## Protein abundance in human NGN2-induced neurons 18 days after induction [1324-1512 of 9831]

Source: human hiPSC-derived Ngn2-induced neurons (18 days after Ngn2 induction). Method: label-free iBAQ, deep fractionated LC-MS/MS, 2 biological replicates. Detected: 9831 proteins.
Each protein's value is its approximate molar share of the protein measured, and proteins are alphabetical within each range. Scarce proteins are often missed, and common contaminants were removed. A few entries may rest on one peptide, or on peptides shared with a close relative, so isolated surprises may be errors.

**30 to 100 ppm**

| gene | protein |
| --- | --- |
| ACAD8 | Isobutyryl-CoA dehydrogenase, mitochondrial |
| ACP2 | Lysosomal acid phosphatase |
| ACSL1 | Long-chain-fatty-acid--CoA ligase 1 |
| ADGRG1 | Adhesion G-protein coupled receptor G1 |
| AKR7A2 | Aflatoxin B1 aldehyde reductase member 2 |
| AMPD2 | AMP deaminase 2 |
| ANKRD17 | Ankyrin repeat domain-containing protein 17 |
| ANXA7 | Annexin A7 |
| AP1B1 | AP-1 complex subunit beta-1 |
| AP3M1 | AP-3 complex subunit mu-1 |
| ARHGAP1 | Rho GTPase-activating protein 1 |
| ARHGEF12 | Rho guanine nucleotide exchange factor 12 |
| ARHGEF7 | Rho guanine nucleotide exchange factor 7 |
| BCAT1 | Branched-chain-amino-acid aminotransferase, cytosolic |
| BLVRA | Biliverdin reductase A |
| BTF3L4 | Transcription factor BTF3 homolog 4 |
| CAB39 | Calcium-binding protein 39 |
| CAPN2 | Calpain-2 catalytic subunit |
| CCAR1 | Cell division cycle and apoptosis regulator protein 1 |
| CDC5L | Cell division cycle 5-like protein |
| CDK5 | Cyclin-dependent kinase 5 |
| CDV3 | Protein CDV3 homolog |
| CEND1 | Cell cycle exit and neuronal differentiation protein 1 |
| CHCHD6 | MICOS complex subunit MIC25 |
| CHMP4B | Charged multivesicular body protein 4b |
| CIAPIN1 | Anamorsin |
| CLTB | Clathrin light chain B |
| CLUH | Clustered mitochondria protein homolog |
| CMPK1 | UMP-CMP kinase |
| CORO1B | Coronin-1B |
| CRACD | Capping protein-inhibiting regulator of actin dynamics |
| CUL2 | Cullin-2 |
| CYRIB | CYFIP-related Rac1 interactor B |
| DCTN4 | Dynactin subunit 4 |
| DCXR | L-xylulose reductase |
| DDX23 | Probable ATP-dependent RNA helicase DDX23 |
| DDX42 | ATP-dependent RNA helicase DDX42 |
| DEK | Protein DEK |
| DHRS7 | Dehydrogenase/reductase SDR family member 7 |
| DHX57 | Putative ATP-dependent RNA helicase DHX57 |
| DKC1 | H/ACA ribonucleoprotein complex subunit DKC1 |
| DLG3 | Disks large homolog 3 |
| DNAJB11 | DnaJ homolog subfamily B member 11 |
| DNM2 | Dynamin-2 |
| DYNLL1 | Dynein light chain 1, cytoplasmic |
| ECI1 | Enoyl-CoA delta isomerase 1, mitochondrial |
| EIF2AK2 | Interferon-induced, double-stranded RNA-activated protein kinase |
| EIF3H | Eukaryotic translation initiation factor 3 subunit H |
| EIF3J | Eukaryotic translation initiation factor 3 subunit J |
| EIF4H | Eukaryotic translation initiation factor 4H |
| ELAVL2 | ELAV-like protein 2 |
| EMC1 | ER membrane protein complex subunit 1 |
| EPN1 | Epsin-1 |
| ETF1 | Eukaryotic peptide chain release factor subunit 1 |
| ETFA | Electron transfer flavoprotein subunit alpha, mitochondrial |
| EXOC1 | Exocyst complex component 1 |
| EXOC5 | Exocyst complex component 5 |
| FAF2 | FAS-associated factor 2 |
| FAM98B | Protein FAM98B |
| FARSA | Phenylalanine--tRNA ligase alpha subunit |
| FDFT1 | Squalene synthase |
| FDXR | NADPH:adrenodoxin oxidoreductase, mitochondrial |
| FHL1 | Four and a half LIM domains protein 1 |
| FLII | Protein flightless-1 homolog |
| GFM1 | Elongation factor G, mitochondrial |
| GLDC | Glycine dehydrogenase (decarboxylating), mitochondrial |
| GNAI3 | Guanine nucleotide-binding protein G(i) subunit alpha-3 |
| GOLGA3 | Golgin subfamily A member 3 |
| GOLGB1 | Golgin subfamily B member 1 |
| GRIPAP1 | GRIP1-associated protein 1 |
| GSTO1 | Glutathione S-transferase omega-1 |
| HAGH | Hydroxyacylglutathione hydrolase, mitochondrial |
| HDGF | Hepatoma-derived growth factor |
| HNRNPLL | Heterogeneous nuclear ribonucleoprotein L-like |
| HPRT1 | Hypoxanthine-guanine phosphoribosyltransferase |
| HTRA1 | Serine protease HTRA1 |
| HTT | Huntingtin |
| IDH3B | Isocitrate dehydrogenase [NAD] subunit beta, mitochondrial |
| IVD | Isovaleryl-CoA dehydrogenase, mitochondrial |
| JUP | Junction plakoglobin |
| KPNA2 | Importin subunit alpha-1 |
| KRAS | GTPase KRas |
| LARS2 | Leucine--tRNA ligase, mitochondrial |
| LLGL1 | Lethal(2) giant larvae protein homolog 1 |
| LMAN2 | Vesicular integral-membrane protein VIP36 |
| LSM4 | U6 snRNA-associated Sm-like protein LSm4 |
| LUC7L | Putative RNA-binding protein Luc7-like 1 |
| LUC7L2 | Putative RNA-binding protein Luc7-like 2 |
| LY6H | Lymphocyte antigen 6H |
| LYPLA1 | Acyl-protein thioesterase 1 |
| MAP2K1 | Dual specificity mitogen-activated protein kinase kinase 1 |
| MARK3 | MAP/microtubule affinity-regulating kinase 3 |
| MPRIP | Myosin phosphatase Rho-interacting protein |
| MTA2 | Metastasis-associated protein MTA2 |
| NANS | N-acetylneuraminate-9-phosphate synthase |
| NAP1L1 | Nucleosome assembly protein 1-like 1 |
| NAPG | Gamma-soluble NSF attachment protein |
| NCBP1 | Nuclear cap-binding protein subunit 1 |
| NCS1 | Neuronal calcium sensor 1 |
| NDUFS3 | NADH dehydrogenase [ubiquinone] iron-sulfur protein 3, mitochondrial |
| NF1 | Neurofibromin |
| NIPSNAP3A | Protein NipSnap homolog 3A |
| NME2 | Nucleoside diphosphate kinase B |
| NPTN | Neuroplastin |
| NSUN2 | RNA cytosine C(5)-methyltransferase NSUN2 |
| NT5C2 | Cytosolic purine 5'-nucleotidase |
| NT5DC2 | 5'-nucleotidase domain-containing protein 2 |
| NUP214 | Nuclear pore complex protein Nup214 |
| NUP98 | Nuclear pore complex protein Nup98-Nup96 |
| OGT | UDP-N-acetylglucosamine--peptide N-acetylglucosaminyltransferase 110 kDa subunit |
| OSBPL8 | Oxysterol-binding protein-related protein 8 |
| PACS1 | Phosphofurin acidic cluster sorting protein 1 |
| PACSIN2 | Protein kinase C and casein kinase substrate in neurons protein 2 |
| PALLD | Palladin |
| PALM2AKAP2 | PALM2-AKAP2 fusion protein |
| PCBD1 | Pterin-4-alpha-carbinolamine dehydratase |
| PCDH1 | Protocadherin-1 |
| PDAP1 | 28 kDa heat- and acid-stable phosphoprotein |
| PDCD5 | Programmed cell death protein 5 |
| PDS5B | Sister chromatid cohesion protein PDS5 homolog B |
| PEA15 | Astrocytic phosphoprotein PEA-15 |
| PGM1 | Phosphoglucomutase-1 |
| PGM3 | Phosphoacetylglucosamine mutase |
| PIP4P2 | Type 2 phosphatidylinositol 4,5-bisphosphate 4-phosphatase |
| PITPNA | Phosphatidylinositol transfer protein alpha isoform |
| PITPNB | Phosphatidylinositol transfer protein beta isoform |
| PLXNA3 | Plexin-A3 |
| PNN | Pinin |
| PNPT1 | Polyribonucleotide nucleotidyltransferase 1, mitochondrial |
| POLR2A | DNA-directed RNA polymerase II subunit RPB1 |
| PPID | Peptidyl-prolyl cis-trans isomerase D |
| PPIP5K2 | Inositol hexakisphosphate and diphosphoinositol-pentakisphosphate kinase 2 |
| PPT1 | Palmitoyl-protein thioesterase 1 |
| PRRC2A | Protein PRRC2A |
| PTPRS | Receptor-type tyrosine-protein phosphatase S |
| PYGL | Glycogen phosphorylase, liver form |
| RABEP1 | Rab GTPase-binding effector protein 1 |
| RALA | Ras-related protein Ral-A |
| RCC1 | Regulator of chromosome condensation |
| RECQL | ATP-dependent DNA helicase Q1 |
| ROCK2 | Rho-associated protein kinase 2 |
| RPL36A | Large ribosomal subunit protein eL42 |
| SACM1L | Phosphatidylinositol-3-phosphatase SAC1 |
| SAE1 | SUMO-activating enzyme subunit 1 |
| SBDS | Ribosome maturation protein SBDS |
| SCAMP1 | Secretory carrier-associated membrane protein 1 |
| SCG2 | Secretogranin-2 |
| SDCBP | Syntenin-1 |
| SEC24C | Protein transport protein Sec24C |
| SEC63 | Translocation protein SEC63 homolog |
| SF3A3 | Splicing factor 3A subunit 3 |
| SGPL1 | Sphingosine-1-phosphate lyase 1 |
| SKIC3 | Superkiller complex protein 3 |
| SLIRP | SRA stem-loop-interacting RNA-binding protein, mitochondrial |
| SMU1 | WD40 repeat-containing protein SMU1 |
| SNRPA1 | U2 small nuclear ribonucleoprotein A' |
| SNU13 | NHP2-like protein 1 |
| SOD1 | Superoxide dismutase [Cu-Zn] |
| SON | Protein SON |
| SPAG9 | C-Jun-amino-terminal kinase-interacting protein 4 |
| SPOCK3 | Testican-3 |
| SRSF9 | Serine/arginine-rich splicing factor 9 |
| STAM | Signal transducing adapter molecule 1 |
| STAT3 | Signal transducer and activator of transcription 3 |
| STRBP | Spermatid perinuclear RNA-binding protein |
| SUPT5H | Transcription elongation factor SPT5 |
| SYNE1 | Nesprin-1 |
| SYNM | Synemin |
| TECR | Very-long-chain enoyl-CoA reductase |
| TES | Testin |
| TFG | Protein TFG |
| TFRC | Transferrin receptor protein 1 |
| TPP1 | Tripeptidyl-peptidase 1 |
| TRIM36 | E3 ubiquitin-protein ligase TRIM36 |
| TRMT10C | tRNA methyltransferase 10 homolog C |
| UBE2D2 | Ubiquitin-conjugating enzyme E2 D2 |
| UFD1 | Ubiquitin recognition factor in ER-associated degradation protein 1 |
| UMPS | Uridine 5'-monophosphate synthase |
| USP14 | Ubiquitin carboxyl-terminal hydrolase 14 |
| USP24 | Ubiquitin carboxyl-terminal hydrolase 24 |
| VPS11 | Vacuolar protein sorting-associated protein 11 homolog |
| VPS26A | Vacuolar protein sorting-associated protein 26A |
| VPS29 | Vacuolar protein sorting-associated protein 29 |
| VPS45 | Vacuolar protein sorting-associated protein 45 |
| VPS4A | Vacuolar protein sorting-associated protein 4A |
| WDR18 | WD repeat-containing protein 18 |
| XPNPEP3 | Xaa-Pro aminopeptidase 3 |
| XPOT | Exportin-T |
| ZNF428 | Zinc finger protein 428 |